**PF3D7_0507600 (Protein CAF40, putative) in Plasmodium falciparum [Q8I427]**

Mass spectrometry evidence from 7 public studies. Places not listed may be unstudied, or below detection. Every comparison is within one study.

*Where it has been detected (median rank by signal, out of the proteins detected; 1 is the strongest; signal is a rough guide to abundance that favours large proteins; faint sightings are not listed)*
gametocytes [#730 of 4300 (1 study)]
cultured cells [#760 of 3800 (2 studies, 700 to 830)]
asexual blood stage (Plasmodium falciparum with Homo sapiens) [#1000 of 5900 (1 study)]
cultured cells (Plasmodium falciparum with Homo sapiens) [#910 of 2600 (1 study)]
stage V gametocytes [#990 of 2300 (1 study)]

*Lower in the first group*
GD1 knockout vs wild type, day 3 [Plasmodium falciparum gametocytes in cultured human red blood cells]: 1.6x (n=5)
GD1 knockout vs wild type, day 5 [Plasmodium falciparum gametocytes in cultured human red blood cells]: 3.2x (n=5)

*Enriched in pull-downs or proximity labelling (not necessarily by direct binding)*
PhIL1-BirA-GFP with biotin vs wild-type 3D7 with biotin [streptavidin pull-downs from Plasmodium falciparum PfPhIL1-BirA-GFP blood-stage parasites vs streptavidin pull-downs from Plasmodium falciparum 3D7 blood-stage parasites]: 2.9x (n=2)
Md1-TurboID with biotin vs Md1-TurboID without biotin [streptavidin pull-downs from Plasmodium falciparum NF54 gametocytes]: 2.5x (n=3)